# Homo sapiens PLCD1 (1-phosphatidylinositol 4,5-bisphosphate phosphodiesterase delta-1) [P51178] (entries 1 to 246 of 492)

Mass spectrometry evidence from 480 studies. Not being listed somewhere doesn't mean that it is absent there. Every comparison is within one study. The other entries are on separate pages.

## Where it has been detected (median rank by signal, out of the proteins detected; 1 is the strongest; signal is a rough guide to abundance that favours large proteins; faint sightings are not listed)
hair shaft: #86 of 440 (2 studies, 59 to 110)
organotypic epidermis: #410 of 6700 (1 study)
amnion: #280 of 2100 (1 study)
testis: #410 of 3900 (2 studies, 100 to 730)
skin organoid epidermis: #570 of 7100 (1 study)
cartilage chondrocytes: #420 of 3100 (1 study)
mitral valve: #420 of 3000 (1 study)
infrarenal aorta: #430 of 2300 (1 study)
iPSC-derived neuronal cells: #830 of 7600 (1 study)
synovial fibroblasts: #760 of 6000 (1 study)
iris: #540 of 2800 (1 study)
premotor cortex: #640 of 3700 (1 study)
induced hepatocytes: #820 of 5900 (1 study)
brainstem: #700 of 4000 (1 study)
articular chondrocytes: #950 of 7200 (1 study)
olfactory bulb: #620 of 3000 (2 studies, 380 to 860)
bronchial epithelial cells (Homo sapiens with Severe acute respiratory syndrome-related coronavirus): #840 of 5400 (1 study)
medulla oblongata: #620 of 2900 (1 study)
bronchial epithelial cells (Homo sapiens with Severe acute respiratory syndrome coronavirus 2): #840 of 5400 (1 study)
KYSE-270 cells: #1000 of 8300 (1 study)
epidermis of skin equivalent: #700 of 3700 (1 study)
differentiated neurons: #660 of 3200 (1 study)
cultured adipocytes: #940 of 6000 (1 study)
bronchial epithelial cells: #900 of 5500 (1 study)
high-grade glioma: #720 of 3500 (2 studies, 640 to 790)
intestinal organoid monolayers (Homo sapiens with microbial community): #980 of 6300 (1 study)
iPSC-derived neural cells: #1100 of 8300 (1 study)
glioblastoma tumor: #700 of 3100 (1 study)
COR-L24 cells: #1200 of 8500 (1 study)
NP/inner annulus fibrosus: #420 of 990 (1 study)
thoracic aorta: #1100 of 6800 (1 study)
synovial membrane: #1100 of 7000 (1 study)
brown adipocytes: #760 of 3100 (1 study)
skull bone marrow: #910 of 4300 (1 study)
hippocampus: #910 of 4200 (3 studies, 700 to 1100)
entorhinal cortex: #990 of 4800 (1 study)
dental pulp stem cells: #950 of 4400 (1 study)
mural thrombus: #600 of 1700 (1 study)
frontal cortex: #880 of 3700 (5 studies, 670 to 1800)
retinal pigment epithelium: #1200 of 7100 (1 study)
perirhinal cortex: #1000 of 4900 (1 study)
CA1 region of hippocampus: #1100 of 5300 (1 study)
prefrontal cortex: #1100 of 5100 (2 studies, 630 to 1500)
skeletal muscle myotubes: #880 of 3400 (2 studies, 640 to 1100)
brain: #1000 of 4700 (5 studies, 790 to 1800)
pelvis bone marrow: #1100 of 5500 (1 study)
white matter: #850 of 3100 (4 studies, 420 to 900)
iPSC-derived dopaminergic neurons: #1400 of 8800 (1 study)
pancreatic duct-like organoids: #1100 of 5200 (2 studies, 1000 to 1200)
iPSC-derived astrocytes: #1300 of 6800 (4 studies, 920 to 3900)
cartilage: #400 of 620 (1 study)
glioblastoma: #1100 of 4300 (4 studies, 790 to 2500)
urinary bladder: #910 of 3100 (2 studies, 530 to 1300)
substantia nigra: #1200 of 4800 (3 studies, 940 to 1200)
meningioma: #780 of 2100 (1 study)
kidney organoids: #1000 of 3500 (1 study)
femoral artery: #1000 of 3600 (1 study)
intestine: #880 of 2600 (1 study)
subcutaneous adipose tissue: #980 of 3100 (4 studies, 830 to 1400)
placenta barrier model: #1500 of 7000 (1 study)
inner limiting membrane: #460 of 670 (1 study)
midbrain organoids: #1200 of 4400 (2 studies, 1100 to 1300)
iPSC-derived midbrain progenitor cells: #1500 of 6700 (1 study)
cortical organoids: #1300 of 4900 (4 studies, 1000 to 2300)
inner annulus fibrosus: #560 of 970 (1 study)
bone marrow mesenchymal stromal cells: #1300 of 4800 (2 studies, 1000 to 1500)
dentate gyrus: #1300 of 4900 (1 study)
lentoid bodies: #1700 of 8700 (1 study)
choroid plexus organoids: #1500 of 6300 (1 study)
trophoblast stem cells: #1200 of 4400 (1 study)
glomerulus: #810 of 1900 (1 study)
bone marrow stromal cells: #1000 of 2800 (2 studies, 610 to 1400)
hepatic progenitor cells: #1100 of 3400 (1 study)
cerebrospinal fluid: #640 of 1000 (1 study)
meninges: #1000 of 2800 (2 studies, 730 to 1400)
iPSC-derived astrocytes (Homo sapiens with JC polyomavirus): #1800 of 7600 (1 study)
pluripotent stem cell-derived neurons: #1300 of 4100 (1 study)
stratum corneum: #1200 of 3500 (1 study)
neuroepithelial stem cells: #1200 of 3200 (1 study)
iPSC-derived podocytes: #1200 of 3400 (1 study)
luminal progenitor cells: #1600 of 5800 (1 study)
dorsolateral prefrontal cortex: #1100 of 2800 (1 study)
cerebral cortex: #1500 of 5500 (5 studies, 1300 to 2000)
medulloblastoma tumor: #1900 of 8300 (1 study)
hepatocyte-like cells: #1200 of 3300 (1 study)
sputum: #940 of 1900 (2 studies, 650 to 1200)
temporal artery: #1400 of 4200 (1 study)
seminal vesicle: #920 of 1800 (1 study)
kidney tubulointerstitium: #1800 of 6800 (1 study)
keratinocytes: #1400 of 4300 (3 studies, 1100 to 2600)
vertebra bone marrow: #1600 of 5400 (1 study)
urine: #1100 of 2300 (2 studies, 850 to 1300)
kidney cortex: #1800 of 6200 (1 study)
differentiated neural progenitor cells: #1800 of 5900 (1 study)
glomeruli: #1400 of 4000 (2 studies, 830 to 2000)
outer annulus fibrosus: #900 of 1500 (1 study)
amygdala: #960 of 1700 (1 study)
cerebellar cortex: #920 of 1500 (1 study)
cerebellum: #1500 of 3700 (5 studies, 440 to 2100)
epidermis: #1200 of 2200 (2 studies, 700 to 1600)
occipital artery: #1600 of 4200 (1 study)
carotid atherosclerotic plaque: #1400 of 3000 (2 studies, 570 to 2100)
myotubes: #1700 of 4800 (1 study)
urothelial cells: #2200 of 7500 (1 study)
urothelial cells (Homo sapiens with BK polyomavirus): #2200 of 7500 (1 study)
breast: #1900 of 5900 (3 studies, 1600 to 2600)
ovary: #1500 of 3600 (2 studies, 1100 to 1900)
medulloblastoma: #2200 of 7700 (2 studies, 1900 to 2500)
ocular surface: #1000 of 1600 (1 study)
retina: #1600 of 4100 (2 studies, 1300 to 2000)
glioma stem cells: #2200 of 7000 (3 studies, 2000 to 6000)
SGBS preadipocytes: #1300 of 2600 (1 study)
neural stem cells: #2400 of 8400 (2 studies, 2100 to 2700)
Tig120 fibroblasts: #1500 of 3500 (1 study)
esophageal epithelium: #1300 of 2500 (1 study)
temporal cortex: #1900 of 4800 (2 studies, 1700 to 2000)
kidney tubular epithelial cells: #2600 of 9200 (1 study)
patient-derived tumoroids: #2200 of 6600 (1 study)
foreskin fibroblasts: #2000 of 5100 (2 studies, 1300 to 2600)
MRC-5 cells: #2100 of 5900 (1 study)
tonsil: #2000 of 5000 (1 study)
H460 cells: #2200 of 6500 (1 study)
gingival crevicular fluid (Homo sapiens with microbial community): #1400 of 2500 (1 study)
skin: #1600 of 3400 (9 studies, middle half 1200 to 2000)
right atrium: #2000 of 5200 (2 studies, 1900 to 2100)
myospheres: #1400 of 2500 (1 study)
cerebral organoids: #2200 of 6500 (6 studies, 1100 to 2600)
occipital cortex: #1700 of 3800 (1 study)
kidney tubules: #2000 of 5000 (1 study)
pancreatic tumor: #2600 of 8200 (2 studies, 2500 to 2600)
HFFF-TERT fibroblasts (Homo sapiens with Human betaherpesvirus 5): #2400 of 7000 (2 studies, 1900 to 2800)
iPSC-derived neurons: #2600 of 8100 (3 studies, 2400 to 3500)
colon goblet cells: #2400 of 6800 (1 study)
meibomian gland carcinoma cells: #1800 of 3800 (1 study)
MRC-5 cells (Homo sapiens with Simian adenovirus Y25 with Severe acute respiratory syndrome coronavirus 2): #2200 of 5900 (1 study)
lung: #2000 of 4600 (4 studies, 1000 to 2600)
breast tumor: #2200 of 5800 (2 studies, 1200 to 3300)
iPSC-derived retinal pigment epithelium: #2600 of 7600 (1 study)
temporal lobe: #1800 of 3800 (1 study)
HFFF-TERT fibroblasts (Homo sapiens with human cytomegalovirus): #2300 of 5800 (1 study)
middle temporal gyrus: #1700 of 3200 (1 study)
osteoblasts: #2500 of 7100 (1 study)
parietal cortex: #1800 of 3700 (1 study)
esophagus: #2300 of 5800 (3 studies, 1000 to 3000)
dermal lymphatic endothelial cells: #2100 of 4600 (1 study)
visceral adipose tissue: #1500 of 2400 (2 studies, 1300 to 1600)
valve interstitial cells: #2700 of 7600 (1 study)
left atrium: #2200 of 5300 (1 study)
hESC-derived organoids: #2600 of 7200 (1 study)
skeletal muscle: #2200 of 5100 (1 study)
carotid artery: #1400 of 2200 (1 study)
skeletal muscle fibers: #1500 of 2400 (1 study)
neural progenitor cells: #2700 of 7500 (2 studies, 1400 to 4000)
dermal fibroblasts: #2400 of 5800 (7 studies, 1600 to 4500)
adrenal gland: #2600 of 6900 (2 studies, 1600 to 3600)
HAP1 cells: #2700 of 7100 (6 studies, 1900 to 6300)
BT-549 cells: #2700 of 7200 (2 studies, 1800 to 3600)
sensorimotor cortex: #1800 of 3200 (1 study)
iPSC-derived cardiomyocytes: #3000 of 8600 (2 studies, 1400 to 4500)
colon: #2100 of 4400 (4 studies, 1200 to 2500)
motor cortex: #1800 of 3000 (1 study)
glioblastoma stem cells: #1900 of 3400 (1 study)
DKFZ-BT40 cells: #2500 of 5600 (1 study)
neural stem cell spheroids: #1700 of 2600 (1 study)
anus: #1700 of 2600 (1 study)
pericytes: #2600 of 6500 (1 study)
brainstem organoids: #1800 of 3000 (1 study)
skin fibroblasts: #2100 of 3900 (8 studies, middle half 1500 to 2200)
kidney: #2200 of 4200 (4 studies, 1500 to 3100)
colon mucosa: #2200 of 4200 (3 studies, 2000 to 3000)
aortic valve: #2100 of 3800 (1 study)
iPSC-derived cortical neurons: #2500 of 5500 (2 studies, 2000 to 3000)
fibroblasts (Homo sapiens with human cytomegalovirus): #2700 of 6600 (1 study)
left ventricle: #2700 of 6200 (3 studies, 2500 to 4500)
bone marrow mesenchymal stem cells: #2500 of 5500 (2 studies, 1500 to 3500)
prostate: #1700 of 2500 (3 studies, 1700 to 3000)
pleura: #2600 of 5500 (1 study)
limbal epithelial stem cells: #2200 of 4100 (1 study)
HaCaT cells: #3200 of 8400 (3 studies, 1600 to 4700)
memory T cells: #2600 of 5500 (1 study)
muscle-tendon tissue: #1900 of 3000 (1 study)
HFFF2 cells: #2900 of 6700 (1 study)
HFFF2 cells (Homo sapiens with Human betaherpesvirus 5): #3000 of 6800 (1 study)
DKFZ-BT66 cells: #2700 of 5700 (1 study)
craniopharyngioma: #2200 of 3600 (1 study)
hippocampal graft (Homo sapiens with Mus musculus): #3200 of 7600 (1 study)
embryonic stem cells: #3600 of 9300 (2 studies, 3000 to 4100)
astrocytes (Homo sapiens with Severe acute respiratory syndrome coronavirus 2): #2800 of 5600 (1 study)
astrocytes: #2600 of 4800 (2 studies, 2500 to 2600)
pericytes (Homo sapiens with Severe acute respiratory syndrome coronavirus 2): #3000 of 6500 (1 study)
pericytes (Homo sapiens with Human immunodeficiency virus 1 with Severe acute respiratory syndrome coronavirus 2): #3000 of 6500 (1 study)
iPSC-derived midbrain dopaminergic neurons: #3100 of 6800 (2 studies, 1900 to 4200)
thyroid gland: #2400 of 4100 (2 studies, 2100 to 2700)
monocyte-derived macrophages: #2600 of 4700 (2 studies, 1800 to 3300)
exocrine pancreas: #3100 of 6700 (1 study)
K562 cells: #3100 of 6500 (14 studies, middle half 2600 to 4000)
metastatic pancreatic ductal adenocarcinoma tumor: #3200 of 7000 (1 study)
transplanted colon organoids: #3100 of 6700 (1 study)
lung tumor: #2900 of 5700 (2 studies, 2100 to 3700)
neutrophils: #2400 of 3900 (2 studies, 1800 to 3000)
heart: #2500 of 4300 (2 studies, 2000 to 3100)
UPMM3 cells: #2200 of 3200 (1 study)
mesenchymal stem cells: #3200 of 6900 (2 studies, 2900 to 3600)
blastocyst: #3000 of 5800 (1 study)
GAMG cells: #3200 of 6600 (1 study)
blood neutrophils: #2700 of 4800 (2 studies, 2400 to 3000)
cardiac fibroblasts: #2500 of 3900 (1 study)
astrocytes (Homo sapiens with Human immunodeficiency virus 1 with Severe acute respiratory syndrome coronavirus 2): #3000 of 5600 (1 study)
ARPE-19 cells: #3600 of 8300 (1 study)
mesangial cells: #3300 of 6800 (1 study)
cholangiocytes: #3500 of 7500 (1 study)
skin tumor: #3300 of 6500 (1 study)
oral squamous cell carcinoma: #2700 of 4600 (1 study)
renal proximal tubular epithelial cells: #3500 of 7500 (1 study)
mammary xenograft tumor (Homo sapiens with Mus musculus): #3700 of 8100 (1 study)
head and neck squamous cell carcinoma tumor: #4000 of 9200 (1 study)
iPSC-derived myoblasts: #3100 of 5700 (1 study)
fibroblasts (Homo sapiens with Murine respirovirus): #3600 of 7300 (1 study)
bone marrow stromal stem cells: #2500 of 3700 (1 study)
induced pluripotent stem cells: #3700 of 7900 (9 studies, middle half 3500 to 4800)
fibroblasts: #3500 of 6800 (5 studies, 1800 to 3800)
exocrine pancreas parenchyma: #3200 of 5900 (1 study)
proximal tubular epithelial cells: #3400 of 6400 (1 study)
SK-N-SH cells (Homo sapiens with Severe acute respiratory syndrome coronavirus 2): #2900 of 4600 (1 study)
T cells: #3100 of 5400 (1 study)
HFF-1 cells: #3600 of 7200 (2 studies, 2900 to 4400)
renal proximal tubular epithelial cells (Homo sapiens with BK polyomavirus): #3700 of 7500 (1 study)
melanoma: #3300 of 6100 (2 studies, 2800 to 3900)
Caco-2 cells: #3100 of 5200 (1 study)
iPSC-derived endothelial cells: #3500 of 6700 (1 study)
N/TERT-1 keratinocytes: #3600 of 6900 (1 study)
skull: #2800 of 4200 (2 studies, 2100 to 3500)
HepG2 cells: #3800 of 7800 (11 studies, middle half 3300 to 5000)
pancreatic islets: #3300 of 5800 (2 studies, 1900 to 4700)
ovarian tumor: #3700 of 7300 (3 studies, 910 to 4400)
D283 Med cells: #4300 of 9600 (1 study)
pancreatic stroma: #3200 of 5300 (1 study)
hepatic stellate cells: #3500 of 6400 (1 study)
myocardium: #3500 of 6000 (1 study)
KM12SM cells: #3700 of 6700 (1 study)
induced neurons: #4000 of 7600 (3 studies, 3500 to 4000)
NALM-6 cells: #4100 of 8100 (1 study)
HPAC cells: #3600 of 6100 (1 study)
nasal epithelium ALI culture (Homo sapiens with Severe acute respiratory syndrome coronavirus 2): #3000 of 4300 (1 study)
aortic smooth muscle cells: #3300 of 5300 (1 study)
H9 embryonic stem cells: #3100 of 4600 (1 study)